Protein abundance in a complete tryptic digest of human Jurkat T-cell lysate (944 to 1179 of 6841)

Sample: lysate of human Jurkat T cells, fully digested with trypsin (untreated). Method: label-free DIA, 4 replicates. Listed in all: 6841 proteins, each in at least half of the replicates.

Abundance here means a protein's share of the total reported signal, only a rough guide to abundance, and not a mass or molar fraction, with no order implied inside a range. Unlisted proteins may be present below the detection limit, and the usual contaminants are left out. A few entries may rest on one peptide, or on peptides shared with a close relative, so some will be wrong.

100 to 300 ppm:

| gene | name |
| --- | --- |
| AARSD1 | Alanyl-tRNA editing protein Aarsd1 |
| ABHD14B | Putative protein-lysine deacylase ABHD14B |
| ACAP1 | Arf-GAP with coiled-coil, ANK repeat and PH domain-containing protein 1 |
| ADI1 | Acireductone dioxygenase |
| AHCYL1 | S-adenosylhomocysteine hydrolase-like protein 1 |
| AIG1 | Androgen-induced gene 1 protein |
| AMPD2 | AMP deaminase 2 |
| ANAPC2 | Anaphase-promoting complex subunit 2 |
| ANXA1 | Annexin A1 |
| ANXA2 | Annexin A2 |
| AP1G1 | AP-1 complex subunit gamma-1 |
| AP2M1 | AP-2 complex subunit mu |
| ARHGAP1 | Rho GTPase-activating protein 1 |
| ARL2 | ADP-ribosylation factor-like protein 2 |
| ARL2BP | ADP-ribosylation factor-like protein 2-binding protein |
| ARL3 | ADP-ribosylation factor-like protein 3 |
| ARPC5L | Actin-related protein 2/3 complex subunit 5-like protein |
| BAG6 | Large proline-rich protein BAG6 |
| BANF1 | Barrier-to-autointegration factor |
| BLVRB | Flavin reductase (NADPH) |
| BRK1 | Protein BRICK1 |
| BTF3L4 | Transcription factor BTF3 homolog 4 |
| BZW2 | eIF5-mimic protein 1 |
| C11orf98 | Uncharacterized protein C11orf98 |
| CALU | Calumenin |
| CAPZA2 | F-actin-capping protein subunit alpha-2 |
| CARM1 | Histone-arginine methyltransferase CARM1 |
| CBS | Cystathionine beta-synthase |
| CD2BP2 | CD2 antigen cytoplasmic tail-binding protein 2 |
| CDK1 | Cyclin-dependent kinase 1 |
| CHD4 | Chromodomain-helicase-DNA-binding protein 4 |
| CHERP | Calcium homeostasis endoplasmic reticulum protein |
| CLINT1 | Clathrin interactor 1 |
| CLTB | Clathrin light chain B |
| COPG1 | Coatomer subunit gamma-1 |
| COPS3 | COP9 signalosome complex subunit 3 |
| COPS6 | COP9 signalosome complex subunit 6 |
| COPS8 | COP9 signalosome complex subunit 8 |
| CORO1C | Coronin-1C |
| CPNE3 | Copine-3 |
| CRIP1 | Cysteine-rich protein 1 |
| CSNK2A1 | Casein kinase II subunit alpha |
| CSTF2 | Cleavage stimulation factor subunit 2 |
| CTSC | Dipeptidyl peptidase 1 |
| CUL2 | Cullin-2 |
| CUL4B | Cullin-4B |
| CWF19L1 | CWF19-like protein 1 |
| CYFIP2 | Cytoplasmic FMR1-interacting protein 2 |
| DAZAP1 | DAZ-associated protein 1 |
| DCTN1 | Dynactin subunit 1 |
| DCTN3 | Dynactin subunit 3 |
| DDX21 | Nucleolar RNA helicase 2 |
| DEK | Protein DEK |
| DENR | Density-regulated protein |
| DFFA | DNA fragmentation factor subunit alpha |
| DIS3 | Exosome complex exonuclease RRP44 |
| DNAJC7 | DnaJ homolog subfamily C member 7 |
| DNM1L | Dynamin-1-like protein |
| DR1 | Protein Dr1 |
| DRAP1 | Dr1-associated corepressor |
| DRG1 | Developmentally-regulated GTP-binding protein 1 |
| EHD1 | EH domain-containing protein 1 |
| EIF2A | Eukaryotic translation initiation factor 2A |
| EIF4G3 | Eukaryotic translation initiation factor 4 gamma 3 |
| ENSA | Alpha-endosulfine |
| ERH | Enhancer of rudimentary homolog |
| ERO1A | ERO1-like protein alpha |
| EXOSC2 | Exosome complex component RRP4 |
| EXOSC4 | Exosome complex component RRP41 |
| FAH | Fumarylacetoacetase |
| FIP1L1 | Pre-mRNA 3'-end-processing factor FIP1 |
| FKBP5 | Peptidyl-prolyl cis-trans isomerase FKBP5 |
| FNTA | Protein farnesyltransferase/geranylgeranyltransferase type-1 subunit alpha |
| FXR1 | RNA-binding protein FXR1 |
| GALK1 | Galactokinase |
| GAMT | Guanidinoacetate N-methyltransferase |
| GAPVD1 | GTPase-activating protein and VPS9 domain-containing protein 1 |
| GNPNAT1 | Glucosamine 6-phosphate N-acetyltransferase |
| GPD2 | Glycerol-3-phosphate dehydrogenase, mitochondrial |
| GPKOW | G-patch domain and KOW motifs-containing protein |
| GRB2 | Growth factor receptor-bound protein 2 |
| GRK3 | G protein-coupled receptor kinase 3 |
| GSTM3 | Glutathione S-transferase Mu 3 |
| H2AX/H2AC1 | Histone H2AX |
| H3C1 | Histone H3.1 |
| HEATR6 | HEAT repeat-containing protein 6 |
| HEBP2 | Heme-binding protein 2 |
| HEXA | Beta-hexosaminidase subunit alpha |
| HPF1 | Histone PARylation factor 1 |
| HSD17B10 | 3-hydroxyacyl-CoA dehydrogenase type-2 |
| HSPA4L | Heat shock 70 kDa protein 4L |
| HSPBP1 | Hsp70-binding protein 1 |
| HYPK | Huntingtin-interacting protein K |
| IFI16 | Gamma-interferon-inducible protein 16 |
| IGF2R | Cation-independent mannose-6-phosphate receptor |
| ISG15 | Ubiquitin-like protein ISG15 |
| ISOC1 | Isochorismatase domain-containing protein 1 |
| ITGB1 | Integrin beta-1 |
| KPNA4 | Importin subunit alpha-3 |
| KPNA6 | Importin subunit alpha-7 |
| KRAS | GTPase KRas |
| KYAT3 | Kynurenine--oxoglutarate transaminase 3 |
| LIG1 | DNA ligase 1 |
| LIG3 | DNA ligase 3 |
| LONP1 | Lon protease homolog, mitochondrial |
| LSM5 | U6 snRNA-associated Sm-like protein LSm5 |
| LSM6 | U6 snRNA-associated Sm-like protein LSm6 |
| MANF | Mesencephalic astrocyte-derived neurotrophic factor |
| MAP2K1 | Dual specificity mitogen-activated protein kinase kinase 1 |
| MAPK14 | Mitogen-activated protein kinase 14 |
| MAPK3 | Mitogen-activated protein kinase 3 |
| MBNL2 | Muscleblind-like protein 2 |
| ME2 | NAD-dependent malic enzyme, mitochondrial |
| METAP1 | Methionine aminopeptidase 1 |
| MLST8 | Target of rapamycin complex subunit LST8 |
| MOB1A | MOB kinase activator 1A |
| MPST | 3-mercaptopyruvate sulfurtransferase |
| MYO18A | Unconventional myosin-XVIIIa |
| MZB1 | Marginal zone B- and B1-cell-specific protein |
| NAA10 | N-alpha-acetyltransferase 10 |
| NANS | N-acetylneuraminate-9-phosphate synthase |
| NBN | Nibrin |
| NCAPD3 | Condensin-2 complex subunit D3 |
| NCBP1 | Nuclear cap-binding protein subunit 1 |
| NDRG3 | Protein NDRG3 |
| NHLRC2 | NHL repeat-containing protein 2 |
| NIF3L1 | NIF3-like protein 1 |
| NIT1 | Deaminated glutathione amidase |
| NOP58 | Nucleolar protein 58 |
| NPAS2 | Neuronal PAS domain-containing protein 2 |
| NPC2 | NPC intracellular cholesterol transporter 2 |
| NPEPPS | Puromycin-sensitive aminopeptidase |
| NPLOC4 | Nuclear protein localization protein 4 homolog |
| NSF | Vesicle-fusing ATPase |
| NT5DC1 | 5'-nucleotidase domain-containing protein 1 |
| NUBP2 | Cytosolic Fe-S cluster assembly factor NUBP2 |
| NUP35 | Nucleoporin NUP35 |
| NUP50 | Nuclear pore complex protein Nup50 |
| OSBP | Oxysterol-binding protein 1 |
| PABPC4 | Polyadenylate-binding protein 4 |
| PABPN1 | Polyadenylate-binding protein 2 |
| PAPSS1 | Bifunctional 3'-phosphoadenosine 5'-phosphosulfate synthase 1 |
| PARP1 | Poly [ADP-ribose] polymerase 1 |
| PDE12 | 2',5'-phosphodiesterase 12 |
| PDHA1 | Pyruvate dehydrogenase E1 component subunit alpha, somatic form, mitochondrial |
| PDS5A | Sister chromatid cohesion protein PDS5 homolog A |
| PGP | Glycerol-3-phosphate phosphatase |
| PHB2 | Prohibitin-2 |
| PIN4 | Peptidyl-prolyl cis-trans isomerase NIMA-interacting 4 |
| PIP4K2A | Phosphatidylinositol 5-phosphate 4-kinase type-2 alpha |
| PITHD1 | PITH domain-containing protein 1 |
| PM20D2 | Xaa-Arg dipeptidase |
| PMVK | Phosphomevalonate kinase |
| PPA2 | Inorganic pyrophosphatase 2, mitochondrial |
| PPIE | Peptidyl-prolyl cis-trans isomerase E |
| PPP1CB | Serine/threonine-protein phosphatase PP1-beta catalytic subunit |
| PPP4C | Serine/threonine-protein phosphatase 4 catalytic subunit |
| PQBP1 | Polyglutamine-binding protein 1 |
| PRPF31 | U4/U6 small nuclear ribonucleoprotein Prp31 |
| PRPF4 | U4/U6 small nuclear ribonucleoprotein Prp4 |
| PRPF40A | Pre-mRNA-processing factor 40 homolog A |
| PRRC1 | Protein PRRC1 |
| PSMD4 | 26S proteasome non-ATPase regulatory subunit 4 |
| PSMD5 | 26S proteasome non-ATPase regulatory subunit 5 |
| PSMG2 | Proteasome assembly chaperone 2 |
| PTPN6 | Tyrosine-protein phosphatase non-receptor type 6 |
| PTPN7 | Tyrosine-protein phosphatase non-receptor type 7 |
| PTPRC | Receptor-type tyrosine-protein phosphatase C |
| PTPRCAP | Protein tyrosine phosphatase receptor type C-associated protein |
| PYCR2 | Pyrroline-5-carboxylate reductase 2 |
| QNG1 | Queuosine 5'-phosphate N-glycosylase/hydrolase |
| RANBP2 | E3 SUMO-protein ligase RanBP2 |
| RANBP3 | Ran-binding protein 3 |
| RBBP7 | Histone-binding protein RBBP7 |
| RBM26 | RNA-binding protein 26 |
| RBM39 | RNA-binding protein 39 |
| RECQL | ATP-dependent DNA helicase Q1 |
| RFC3 | Replication factor C subunit 3 |
| RMDN2 | Regulator of microtubule dynamics protein 2 |
| RPE | Ribulose-phosphate 3-epimerase |
| RPN1 | Dolichyl-diphosphooligosaccharide--protein glycosyltransferase subunit 1 |
| RPRD1B | Regulation of nuclear pre-mRNA domain-containing protein 1B |
| RSL1D1 | Ribosomal L1 domain-containing protein 1 |
| RTF1 | RNA polymerase-associated protein RTF1 homolog |
| SART3 | Spliceosome associated factor 3, U4/U6 recycling protein |
| SEC23A | Protein transport protein Sec23A |
| SHMT1 | Serine hydroxymethyltransferase, cytosolic |
| SKIC8 | Superkiller complex protein 8 |
| SLC25A3 | Solute carrier family 25 member 3 |
| SMARCC1 | SWI/SNF complex subunit SMARCC1 |
| SMC1A | Structural maintenance of chromosomes protein 1A |
| SMC2 | Structural maintenance of chromosomes protein 2 |
| SNRPA | U1 small nuclear ribonucleoprotein A |
| SNRPB2 | U2 small nuclear ribonucleoprotein B'' |
| SNX2 | Sorting nexin-2 |
| SNX3 | Sorting nexin-3 |
| SRP72 | Signal recognition particle subunit SRP72 |
| SRSF7 | Serine/arginine-rich splicing factor 7 |
| STAM | Signal transducing adapter molecule 1 |
| STAT1 | Signal transducer and activator of transcription 1-alpha/beta |
| SUGT1 | Protein SGT1 homolog |
| TBCB | Tubulin-folding cofactor B |
| TBCE | Tubulin-specific chaperone E |
| TBL1X | F-box-like/WD repeat-containing protein TBL1X |
| TBL1XR1 | F-box-like/WD repeat-containing protein TBL1XR1 |
| THOC1 | THO complex subunit 1 |
| THYN1 | Thymocyte nuclear protein 1 |
| TMSB10 | Thymosin beta-10 |
| TOP1 | DNA topoisomerase 1 |
| TPR | Nucleoprotein TPR |
| TRIP13 | Pachytene checkpoint protein 2 homolog |
| TRMT10C | tRNA methyltransferase 10 homolog C |
| TRMT112 | Multifunctional methyltransferase subunit TRM112-like protein |
| TRNT1 | CCA tRNA nucleotidyltransferase 1, mitochondrial |
| TSG101 | Tumor susceptibility gene 101 protein |
| TSNAX | Translin-associated protein X |
| TSTD1 | Thiosulfate:glutathione sulfurtransferase |
| TTC1 | Tetratricopeptide repeat protein 1 |
| TUBA4A | Tubulin alpha-4A chain |
| TXNDC12 | Thioredoxin domain-containing protein 12 |
| TXNL1 | Thioredoxin-like protein 1 |
| U2SURP | U2 snRNP-associated SURP motif-containing protein |
| UBE2K | Ubiquitin-conjugating enzyme E2 K |
| UBE2V2 | Ubiquitin-conjugating enzyme E2 variant 2 |
| UBFD1 | Ubiquitin domain-containing protein UBFD1 |
| UCHL3 | Ubiquitin carboxyl-terminal hydrolase isozyme L3 |
| UFD1 | Ubiquitin recognition factor in ER-associated degradation protein 1 |
| UFM1 | Ubiquitin-fold modifier 1 |
| UMPS | Uridine 5'-monophosphate synthase |
| VAC14 | Protein VAC14 homolog |
| VAPA | Vesicle-associated membrane protein-associated protein A |
| VPS29 | Vacuolar protein sorting-associated protein 29 |
| VPS4A | Vacuolar protein sorting-associated protein 4A |
| XRN2 | 5'-3' exoribonuclease 2 |
| YRDC | Threonylcarbamoyl-AMP synthase |
| ZNRD2 | Protein ZNRD2 |